## Probable gamma-glutamyl hydrolase 3 (GGH3) in Arabidopsis thaliana

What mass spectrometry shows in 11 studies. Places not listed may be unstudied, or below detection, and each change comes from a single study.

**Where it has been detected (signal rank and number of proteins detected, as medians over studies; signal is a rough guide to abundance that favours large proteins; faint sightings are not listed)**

shoot: rank 2300 of 6100 (2 studies, 1800 to 2700)
root: rank 2600 of 7100 (4 studies, 1700 to 3600)
seedling: rank 3000 of 6200 (2 studies, 2500 to 3500)
leaf: rank 2200 of 3200 (2 studies, 1900 to 2600)
whole plant: rank 4000 of 7700 (2 studies, 3200 to 4700)

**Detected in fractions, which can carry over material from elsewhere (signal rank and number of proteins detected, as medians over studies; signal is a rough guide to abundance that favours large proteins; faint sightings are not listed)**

cell suspension culture, soluble fraction: rank 1500 of 6000 (1 study)

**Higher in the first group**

Arabidopsis thaliana plants; nitrogen starvation vs control with nitrogen, in atg8 nine-gene mutant: quantified only in atg8 N starvation (n=4)

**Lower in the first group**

Arabidopsis thaliana plants; nitrogen starvation vs control with nitrogen, in atg5 knockout: quantified only in atg5 control (n=4)
Arabidopsis thaliana plants; carbon starvation vs control with carbon, in atg7 knockout: 1.9x (n=4)
Arabidopsis thaliana plants; nitrogen starvation vs control with nitrogen, in atg7 knockout: quantified only in atg7 control (n=4)